Ciliary microtubule associated protein 1A (CIMAP1A), Homo sapiens [Q96PU9]

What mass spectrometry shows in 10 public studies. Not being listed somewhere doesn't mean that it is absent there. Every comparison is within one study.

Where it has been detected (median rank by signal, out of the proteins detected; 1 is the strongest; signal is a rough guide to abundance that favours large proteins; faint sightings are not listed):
- sperm  #290 of 2600 (9 studies, middle half 160 to 490)
- semen  #740 of 1800 (1 study)

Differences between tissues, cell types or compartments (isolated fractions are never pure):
- Homo sapiens; PC3 vs 22RV1 cells, both vehicle controls in full medium: 4.2× lower (n=2)